Title: hrp-2 (HnRNP A1 homolog), Caenorhabditis elegans [Q9NLD1]

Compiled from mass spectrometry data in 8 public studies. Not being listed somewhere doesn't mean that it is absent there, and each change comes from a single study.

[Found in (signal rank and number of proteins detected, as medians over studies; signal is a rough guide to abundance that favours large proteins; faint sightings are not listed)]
• dauer larva; rank 340 of 3100 (1 study)
• larva; rank 360 of 3300 (1 study)
• whole body; rank 460 of 4900 (4 studies, 320 to 910)
• young adult; rank 410 of 3200 (2 studies, 340 to 490)
• germline; rank 290 of 720 (1 study)